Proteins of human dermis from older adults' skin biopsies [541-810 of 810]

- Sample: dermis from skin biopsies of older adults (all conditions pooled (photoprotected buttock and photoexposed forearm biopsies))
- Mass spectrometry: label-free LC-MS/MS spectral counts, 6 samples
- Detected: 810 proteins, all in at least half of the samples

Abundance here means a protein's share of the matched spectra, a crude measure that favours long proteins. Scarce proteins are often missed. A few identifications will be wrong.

- KN motif and ankyrin repeat domain-containing protein 2 (KANK2): 0.018%, found in 5 of 6
- Adapter SH3BGRL (SH3BGRL): 0.018%, found in 5 of 6
- Alpha-1-acid glycoprotein 2 (ORM2): 0.018%, found in 5 of 6
- Heterogeneous nuclear ribonucleoprotein U-like protein 2 (HNRNPUL2): 0.018%, found in 5 of 6
- 26S proteasome non-ATPase regulatory subunit 9 (PSMD9): 0.018%, found in 5 of 6
- Catechol O-methyltransferase (COMT): 0.018%, found in 5 of 6
- Plasma protease C1 inhibitor (SERPING1): 0.017%, found in 5 of 6
- Sulfide:quinone oxidoreductase, mitochondrial (SQOR): 0.017%, found in 5 of 6
- Aminopeptidase N (ANPEP): 0.017%, found in 5 of 6
- Coatomer subunit delta (ARCN1): 0.017%, found in 5 of 6
- Plakophilin-3 (PKP3): 0.017%
- Citrate synthase, mitochondrial (CS): 0.017%
- Calumenin (CALU): 0.017%
- Heparin cofactor 2 (SERPIND1): 0.017%
- Cytosol aminopeptidase (LAP3): 0.017%
- Caldesmon (CALD1): 0.017%, found in 4 of 6
- POTE ankyrin domain family member J (POTEJ): 0.017%
- ATP-dependent RNA helicase DDX1 (DDX1): 0.017%, found in 4 of 6
- Eukaryotic translation initiation factor 3 subunit I (EIF3I): 0.017%, found in 4 of 6
- Septin-9 (SEPTIN9): 0.017%, found in 4 of 6
- Cytochrome b-c1 complex subunit 2, mitochondrial (UQCRC2): 0.017%, found in 5 of 6
- Angiopoietin-related protein 2 (ANGPTL2): 0.017%, found in 4 of 6
- Complement C1s subcomponent (C1S): 0.017%, found in 4 of 6
- Putative ribosomal protein eS26-like (RPS26P11): 0.017%
- Adenosine 5'-monophosphoramidase HINT1 (HINT1): 0.017%, found in 5 of 6
- Protein-L-isoaspartate(D-aspartate) O-methyltransferase (PCMT1): 0.017%
- Non-selective voltage-gated ion channel VDAC2 (VDAC2): 0.017%, found in 5 of 6
- Tubulin beta-4A chain (TUBB4A): 0.016%, found in 5 of 6
- Caveolin-1 (CAV1): 0.016%, found in 5 of 6
- Obg-like ATPase 1 (OLA1): 0.016%, found in 5 of 6
- Poly(rC)-binding protein 2 (PCBP2): 0.016%, found in 5 of 6
- Cytochrome b-c1 complex subunit 7 (UQCRB): 0.016%, found in 4 of 6
- Proteasome activator complex subunit 1 (PSME1): 0.016%, found in 5 of 6
- Tubulin polymerization-promoting protein family member 3 (TPPP3): 0.016%, found in 5 of 6
- Thioredoxin-like protein 1 (TXNL1): 0.016%, found in 5 of 6
- Nestin (NES): 0.016%, found in 4 of 6
- Calpastatin (CAST): 0.016%, found in 4 of 6
- Complement factor H-related protein 5 (CFHR5): 0.016%, found in 3 of 6
- Small ribosomal subunit protein eS7 (RPS7): 0.015%, found in 4 of 6
- Keratin, type I cuticular Ha3-I (KRT33A): 0.015%, found in 3 of 6
- Cartilage intermediate layer protein 1 (CILP): 0.015%, found in 4 of 6
- Agrin (AGRN): 0.015%, found in 4 of 6
- Collagen alpha-1(XXVIII) chain (COL28A1): 0.015%, found in 4 of 6
- Low molecular weight phosphotyrosine protein phosphatase (ACP1): 0.015%, found in 4 of 6
- 14-3-3 protein gamma (YWHAG): 0.015%
- Calpain small subunit 1 (CAPNS1): 0.015%
- Immunoglobulin kappa variable 2D-28 (IGKV2D-28): 0.015%, found in 5 of 6
- Dihydrolipoyllysine-residue acetyltransferase component of pyruvate dehydrogenase complex, mitochondrial (DLAT): 0.015%
- Glycerol-3-phosphate dehydrogenase [NAD(+)], cytoplasmic (GPD1): 0.015%
- Heterogeneous nuclear ribonucleoprotein A3 (HNRNPA3): 0.015%, found in 5 of 6
- TAR DNA-binding protein 43 (TARDBP): 0.015%, found in 5 of 6
- Large ribosomal subunit protein uL1 (RPL10A): 0.015%
- Plakophilin-1 (PKP1): 0.015%, found in 5 of 6
- ADP-ribosylation factor-like protein 8B (ARL8B): 0.015%, found in 5 of 6
- Complement C1q subcomponent subunit C (C1QC): 0.015%, found in 5 of 6
- Annexin A7 (ANXA7): 0.015%, found in 4 of 6
- Multimerin-2 (MMRN2): 0.015%, found in 3 of 6
- Calmodulin-1 (CALM1): 0.015%, found in 5 of 6
- Actin-related protein 2/3 complex subunit 4 (ARPC4): 0.015%, found in 5 of 6
- Atlastin-3 (ATL3): 0.015%, found in 5 of 6
- Tubulin beta-2A chain (TUBB2A): 0.015%, found in 5 of 6
- Cartilage oligomeric matrix protein (COMP): 0.014%, found in 4 of 6
- Large ribosomal subunit protein eL6 (RPL6): 0.014%, found in 5 of 6
- Actin-related protein 2/3 complex subunit 1A (ARPC1A): 0.014%, found in 4 of 6
- 3-hydroxyacyl-CoA dehydrogenase type-2 (HSD17B10): 0.014%, found in 4 of 6
- Large ribosomal subunit protein eL20 (RPL18A): 0.014%, found in 4 of 6
- Protein FAM180B (FAM180B): 0.014%, found in 4 of 6
- Microtubule-associated protein 4 (MAP4): 0.014%, found in 4 of 6
- Complement component 1 Q subcomponent-binding protein, mitochondrial (C1QBP): 0.014%, found in 5 of 6
- 14-3-3 protein eta (YWHAH): 0.014%, found in 5 of 6
- Caspase-14 (CASP14): 0.014%, found in 5 of 6
- Sideroflexin-3 (SFXN3): 0.013%, found in 4 of 6
- Sorting nexin-6 (SNX6): 0.013%, found in 4 of 6
- Extracellular matrix protein 1 (ECM1): 0.013%, found in 5 of 6
- V-type proton ATPase catalytic subunit A (ATP6V1A): 0.013%, found in 4 of 6
- Cytochrome c1, heme protein, mitochondrial (CYC1): 0.013%, found in 5 of 6
- 26S proteasome regulatory subunit 10B (PSMC6): 0.013%, found in 4 of 6
- Immunoglobulin heavy variable 3-30-5 (IGHV3-30-5): 0.013%, found in 3 of 6
- TNF receptor-associated factor 4 (TRAF4): 0.013%, found in 5 of 6
- Flotillin-1 (FLOT1): 0.013%, found in 5 of 6
- Proteasome subunit beta type-7 (PSMB7): 0.013%, found in 5 of 6
- Large ribosomal subunit protein uL15 (RPL27A): 0.013%, found in 5 of 6
- Thy-1 membrane glycoprotein (THY1): 0.013%, found in 4 of 6
- Small ribosomal subunit protein eS4, X isoform (RPS4X): 0.013%, found in 4 of 6
- Complement component C8 beta chain (C8B): 0.013%, found in 4 of 6
- Coronin-1A (CORO1A): 0.013%, found in 4 of 6
- Filaggrin (FLG): 0.012%, found in 4 of 6
- Cold-inducible RNA-binding protein (CIRBP): 0.012%, found in 5 of 6
- Mitochondrial import inner membrane translocase subunit Tim13 (TIMM13): 0.012%, found in 5 of 6
- Hemoglobin subunit gamma-2 (HBG2): 0.012%, found in 3 of 6
- Elongin-B (ELOB): 0.012%, found in 5 of 6
- Aldehyde dehydrogenase 1A1 (ALDH1A1): 0.012%, found in 4 of 6
- Integrin beta-4 (ITGB4): 0.012%, found in 4 of 6
- Ras suppressor protein 1 (RSU1): 0.012%, found in 4 of 6
- Solute carrier family 12 member 2 (SLC12A2): 0.012%, found in 4 of 6
- Utrophin (UTRN): 0.012%, found in 3 of 6
- Soluble scavenger receptor cysteine-rich domain-containing protein SSC5D (SSC5D): 0.012%, found in 4 of 6
- Actin-related protein 2/3 complex subunit 3 (ARPC3): 0.012%, found in 4 of 6
- Small ribosomal subunit protein uS9 (RPS16): 0.012%, found in 4 of 6
- Glutathione S-transferase kappa 1 (GSTK1): 0.012%, found in 4 of 6
- NSFL1 cofactor p47 (NSFL1C): 0.012%, found in 4 of 6
- Keratin, type II cuticular Hb5 (KRT85): 0.012%, found in 3 of 6
- Afamin (AFM): 0.012%, found in 4 of 6
- Serum paraoxonase/arylesterase 1 (PON1): 0.012%, found in 4 of 6
- F-actin-capping protein subunit alpha-1 (CAPZA1): 0.012%, found in 4 of 6
- Tubulin alpha-1A chain (TUBA1A): 0.011%, found in 4 of 6
- Prenylcysteine oxidase 1 (PCYOX1): 0.011%, found in 4 of 6
- Scavenger receptor class A member 5 (SCARA5): 0.011%, found in 4 of 6
- Collagen alpha-1(V) chain (COL5A1): 0.011%, found in 4 of 6
- NADH dehydrogenase [ubiquinone] flavoprotein 1, mitochondrial (NDUFV1): 0.011%, found in 4 of 6
- Aldehyde dehydrogenase X, mitochondrial (ALDH1B1): 0.011%, found in 3 of 6
- Titin (TTN): 0.011%, found in 4 of 6
- Lysosome-associated membrane glycoprotein 1 (LAMP1): 0.011%, found in 5 of 6
- Amine oxidase [flavin-containing] A (MAOA): 0.011%, found in 4 of 6
- Polypyrimidine tract-binding protein 1 (PTBP1): 0.011%, found in 4 of 6
- Complement C1r subcomponent (C1R): 0.011%, found in 3 of 6
- D-dopachrome decarboxylase (DDT): 0.011%, found in 4 of 6
- Tensin-1 (TNS1): 0.011%, found in 4 of 6
- Mitogen-activated protein kinase 1 (MAPK1): 0.011%, found in 4 of 6
- Transcriptional activator protein Pur-alpha (PURA): 0.011%, found in 4 of 6
- Proteasome activator complex subunit 2 (PSME2): 0.011%, found in 4 of 6
- Proteasome subunit alpha type-4 (PSMA4): 0.011%, found in 4 of 6
- Centrosomal protein of 290 kDa (CEP290): 0.011%, found in 4 of 6
- Extended synaptotagmin-1 (ESYT1): 0.011%, found in 4 of 6
- SH3 domain-binding glutamic acid-rich-like protein 3 (SH3BGRL3): 0.011%, found in 3 of 6
- Hormone-sensitive lipase (LIPE): 0.011%, found in 4 of 6
- Tubulin beta-6 chain (TUBB6): 0.011%, found in 4 of 6
- NADH dehydrogenase [ubiquinone] flavoprotein 2, mitochondrial (NDUFV2): 0.011%, found in 4 of 6
- Cystatin-C (CST3): 0.01%, found in 4 of 6
- Desmocollin-3 (DSC3): 0.01%, found in 4 of 6
- Trichohyalin (TCHH): 0.01%, found in 4 of 6
- Ras-related protein Rab-5C (RAB5C): 0.01%, found in 4 of 6
- Large ribosomal subunit protein uL5 (RPL11): 0.01%, found in 4 of 6
- Palladin (PALLD): 0.01%, found in 4 of 6
- Transaldolase (TALDO1): 0.01%, found in 4 of 6
- Serine/arginine-rich splicing factor 1 (SRSF1): 0.01%, found in 4 of 6
- Catenin delta-1 (CTNND1): 0.01%, found in 4 of 6
- Coronin-1B (CORO1B): 0.01%, found in 4 of 6
- Small ribosomal subunit protein eS1 (RPS3A): 0.01%, found in 4 of 6
- Cystatin-M (CST6): 0.01%, found in 3 of 6
- Splicing factor 3A subunit 1 (SF3A1): 0.0098%, found in 4 of 6
- Actin-related protein 2/3 complex subunit 5-like protein (ARPC5L): 0.0097%, found in 3 of 6
- Cytochrome b-c1 complex subunit Rieske, mitochondrial (UQCRFS1): 0.0097%, found in 3 of 6
- ADP/ATP translocase 3 (SLC25A6): 0.0097%, found in 4 of 6
- Thymidine phosphorylase (TYMP): 0.0094%, found in 3 of 6
- S-phase kinase-associated protein 1 (SKP1): 0.0093%, found in 4 of 6
- MICOS complex subunit MIC19 (CHCHD3): 0.0092%, found in 4 of 6
- Dipeptidyl peptidase 1 (CTSC): 0.0092%, found in 3 of 6
- Nucleobindin-1 (NUCB1): 0.0091%, found in 4 of 6
- Thymosin beta-4 (TMSB4X): 0.0091%, found in 3 of 6
- Large ribosomal subunit protein uL30 (RPL7): 0.009%, found in 3 of 6
- Keratin, type I cytoskeletal 18 (KRT18): 0.009%, found in 3 of 6
- Small ribosomal subunit protein eS6 (RPS6): 0.0087%, found in 4 of 6
- Argininosuccinate synthase (ASS1): 0.0087%, found in 4 of 6
- Stomatin (STOM): 0.0087%, found in 4 of 6
- Cathepsin Z (CTSZ): 0.0087%, found in 4 of 6
- Drebrin-like protein (DBNL): 0.0087%, found in 4 of 6
- 26S proteasome non-ATPase regulatory subunit 4 (PSMD4): 0.0087%, found in 4 of 6
- Microtubule-associated protein RP/EB family member 1 (MAPRE1): 0.0087%, found in 4 of 6
- Keratin, type I cuticular Ha4 (KRT34): 0.0087%, found in 4 of 6
- Guanine nucleotide-binding protein subunit beta-4 (GNB4): 0.0087%, found in 4 of 6
- Ankyrin-2 (ANK2): 0.0087%, found in 4 of 6
- Adipogenesis regulatory factor (ADIRF): 0.0087%, found in 4 of 6
- Aldehyde dehydrogenase, dimeric NADP-preferring (ALDH3A1): 0.0086%, found in 4 of 6
- Aspartate--tRNA ligase, cytoplasmic (DARS1): 0.0086%, found in 4 of 6
- Proteasome subunit beta type-1 (PSMB1): 0.0086%, found in 4 of 6
- Nucleosome assembly protein 1-like 1 (NAP1L1): 0.0086%, found in 4 of 6
- Junction plakoglobin (JUP): 0.0085%, found in 3 of 6
- Non-selective voltage-gated ion channel VDAC1 (VDAC1): 0.0085%, found in 3 of 6
- Septin-8 (SEPTIN8): 0.0085%, found in 3 of 6
- rRNA 2'-O-methyltransferase fibrillarin (FBL): 0.0082%, found in 3 of 6
- ATP synthase F(0) complex subunit e, mitochondrial (ATP5ME): 0.0082%, found in 3 of 6
- Peroxiredoxin-4 (PRDX4): 0.0082%, found in 3 of 6
- Complement factor I (CFI): 0.0082%, found in 3 of 6
- Eukaryotic translation initiation factor 3 subunit D (EIF3D): 0.0077%, found in 3 of 6
- Putative protein FAM10A4 (ST13P4): 0.0076%, found in 4 of 6
- Bifunctional purine biosynthesis protein ATIC (ATIC): 0.0076%, found in 4 of 6
- Protein S100-A13 (S100A13): 0.0075%, found in 3 of 6
- Integrin alpha-3 (ITGA3): 0.0075%, found in 3 of 6
- GDP-L-fucose synthase (GFUS): 0.0072%, found in 3 of 6
- Chromobox protein homolog 3 (CBX3): 0.0072%, found in 3 of 6
- Integrin alpha-5 (ITGA5): 0.0072%, found in 3 of 6
- Peroxisomal multifunctional enzyme type 2 (HSD17B4): 0.0072%, found in 3 of 6
- Haptoglobin-related protein (HPR): 0.0072%, found in 3 of 6
- Protein phosphatase 1 regulatory subunit 7 (PPP1R7): 0.0071%, found in 4 of 6
- Histone H1.0 (H1-0): 0.0071%, found in 3 of 6
- ATP-dependent 6-phosphofructokinase, platelet type (PFKP): 0.0071%, found in 3 of 6
- Large ribosomal subunit protein uL4 (RPL4): 0.0071%, found in 3 of 6
- Aminoacyl tRNA synthase complex-interacting multifunctional protein 1 (AIMP1): 0.007%, found in 3 of 6
- Methylosome protein WDR77 (WDR77): 0.007%, found in 4 of 6
- NHP2-like protein 1 (SNU13): 0.007%, found in 4 of 6
- Secreted frizzled-related protein 1 (SFRP1): 0.0069%, found in 3 of 6
- Rab GDP dissociation inhibitor alpha (GDI1): 0.0069%, found in 3 of 6
- Liver carboxylesterase 1 (CES1): 0.0069%, found in 3 of 6
- Ubiquitin carboxyl-terminal hydrolase isozyme L1 (UCHL1): 0.0069%, found in 3 of 6
- Ly6/PLAUR domain-containing protein 3 (LYPD3): 0.0069%, found in 3 of 6
- Sarcoplasmic/endoplasmic reticulum calcium ATPase 2 (ATP2A2): 0.0069%, found in 3 of 6
- 3-hydroxyisobutyrate dehydrogenase, mitochondrial (HIBADH): 0.0069%, found in 3 of 6
- Somatomedin-B and thrombospondin type-1 domain-containing protein (SBSPON): 0.0069%, found in 3 of 6
- NADH dehydrogenase [ubiquinone] 1 alpha subcomplex subunit 8 (NDUFA8): 0.0067%, found in 3 of 6
- Cytosolic non-specific dipeptidase (CNDP2): 0.0066%, found in 3 of 6
- 26S proteasome regulatory subunit 7 (PSMC2): 0.0066%, found in 3 of 6
- Galactokinase (GALK1): 0.0066%, found in 3 of 6
- Mitochondrial import inner membrane translocase subunit Tim10 (TIMM10): 0.0066%, found in 3 of 6
- Small nuclear ribonucleoprotein-associated proteins B and B' (SNRPB): 0.0066%, found in 3 of 6
- Placenta-specific protein 9 (PLAC9): 0.0066%, found in 3 of 6
- Transforming growth factor beta-1-induced transcript 1 protein (TGFB1I1): 0.0066%, found in 3 of 6
- Serine/threonine-protein phosphatase 2A 55 kDa regulatory subunit B alpha isoform (PPP2R2A): 0.0066%, found in 3 of 6
- Integrin alpha-1 (ITGA1): 0.0066%, found in 3 of 6
- EH domain-containing protein 4 (EHD4): 0.0066%, found in 3 of 6
- Aspartyl aminopeptidase (DNPEP): 0.0065%, found in 3 of 6
- Cleavage and polyadenylation specificity factor subunit 6 (CPSF6): 0.0065%, found in 3 of 6
- Prostaglandin E synthase 3 (PTGES3): 0.0065%, found in 3 of 6
- DnaJ homolog subfamily A member 2 (DNAJA2): 0.0061%, found in 3 of 6
- Lamina-associated polypeptide 2, isoforms beta/gamma (TMPO): 0.0061%, found in 3 of 6
- Solute carrier family 25 member 3 (SLC25A3): 0.0061%, found in 3 of 6
- Large ribosomal subunit protein eL18 (RPL18): 0.006%, found in 3 of 6
- Envoplakin (EVPL): 0.006%, found in 3 of 6
- Peptidase inhibitor 16 (PI16): 0.006%, found in 3 of 6
- Adapter molecule crk (CRK): 0.0055%, found in 3 of 6
- Histone-lysine N-methyltransferase SETDB1 (SETDB1): 0.0055%, found in 3 of 6
- Four and a half LIM domains protein 2 (FHL2): 0.0054%, found in 3 of 6
- N-acetyl-D-glucosamine kinase (NAGK): 0.0054%, found in 3 of 6
- Reticulocalbin-3 (RCN3): 0.0054%, found in 3 of 6
- Eukaryotic translation initiation factor 6 (EIF6): 0.0054%, found in 3 of 6
- Apolipoprotein C-III (APOC3): 0.0054%, found in 3 of 6
- Proteasome subunit alpha type-1 (PSMA1): 0.0054%, found in 3 of 6
- Microtubule-actin cross-linking factor 1, isoforms 1/2/3/4/5 (MACF1): 0.0054%, found in 3 of 6
- Large ribosomal subunit protein uL22 (RPL17): 0.0054%, found in 3 of 6
- Superoxide dismutase [Mn], mitochondrial (SOD2): 0.0053%, found in 3 of 6
- Inorganic pyrophosphatase 2, mitochondrial (PPA2): 0.0053%, found in 3 of 6
- Protein S100-A2 (S100A2): 0.0053%, found in 3 of 6
- Protein Niban 2 (NIBAN2): 0.0053%, found in 3 of 6
- Eukaryotic translation initiation factor 3 subunit A (EIF3A): 0.0053%, found in 3 of 6
- Aldehyde dehydrogenase family 3 member A2 (ALDH3A2): 0.0053%, found in 3 of 6
- Erlin-2 (ERLIN2): 0.0053%, found in 3 of 6
- Apoptosis-associated speck-like protein containing a CARD (PYCARD): 0.0053%, found in 3 of 6
- Sorbin and SH3 domain-containing protein 1 (SORBS1): 0.0053%, found in 3 of 6
- Eukaryotic translation initiation factor 2 subunit 1 (EIF2S1): 0.0053%, found in 3 of 6
- Beta-2-syntrophin (SNTB2): 0.005%, found in 3 of 6
- Immunoglobulin heavy variable 3-7 (IGHV3-7): 0.005%, found in 3 of 6
- Adenine phosphoribosyltransferase (APRT): 0.005%, found in 3 of 6
- Band 4.1-like protein 2 (EPB41L2): 0.005%, found in 3 of 6
- Eukaryotic translation initiation factor 3 subunit H (EIF3H): 0.005%, found in 3 of 6
- Lactadherin (MFGE8): 0.005%, found in 3 of 6
- Inosine-5'-monophosphate dehydrogenase 2 (IMPDH2): 0.005%, found in 3 of 6
- SUN domain-containing protein 2 (SUN2): 0.005%, found in 3 of 6
- Glyoxalase domain-containing protein 4 (GLOD4): 0.005%, found in 3 of 6
- Collagen alpha-1(XVI) chain (COL16A1): 0.005%, found in 3 of 6
- Methylmalonate-semialdehyde/malonate-semialdehyde dehydrogenase [acylating], mitochondrial (ALDH6A1): 0.005%, found in 3 of 6
- S-formylglutathione hydrolase (ESD): 0.005%, found in 3 of 6
- Programmed cell death protein 6 (PDCD6): 0.0049%, found in 3 of 6
- Non-POU domain-containing octamer-binding protein (NONO): 0.0049%, found in 3 of 6
- Signal recognition particle 14 kDa protein (SRP14): 0.0049%, found in 3 of 6
- Tropomodulin-1 (TMOD1): 0.0049%, found in 3 of 6
- Cytoplasmic dynein 1 heavy chain 1 (DYNC1H1): 0.0049%, found in 3 of 6
- Large ribosomal subunit protein eL13 (RPL13): 0.0049%, found in 3 of 6
- Heterogeneous nuclear ribonucleoprotein L (HNRNPL): 0.0049%, found in 3 of 6
- Perilipin-3 (PLIN3): 0.0049%, found in 3 of 6
- V-type proton ATPase subunit B, brain isoform (ATP6V1B2): 0.0049%, found in 3 of 6
- ATP-dependent DNA helicase Q1 (RECQL): 0.0033%, found in 3 of 6
- Toll-interacting protein (TOLLIP): 0.0033%, found in 3 of 6
- Acyl-coenzyme A thioesterase 1 (ACOT1): 0.0033%, found in 3 of 6
- SUN domain-containing protein 1 (SUN1): 0.0033%, found in 3 of 6
- cAMP-dependent protein kinase type I-alpha regulatory subunit (PRKAR1A): 0.0033%, found in 3 of 6
- Syntaxin-binding protein 3 (STXBP3): 0.0033%, found in 3 of 6
- Large ribosomal subunit protein uL23 (RPL23A): 0.0033%, found in 3 of 6
- Heterochromatin protein 1-binding protein 3 (HP1BP3): 0.0033%, found in 3 of 6
- Dynamin-2 (DNM2): 0.0033%, found in 3 of 6
- Large ribosomal subunit protein uL16 (RPL10): 0.0033%, found in 3 of 6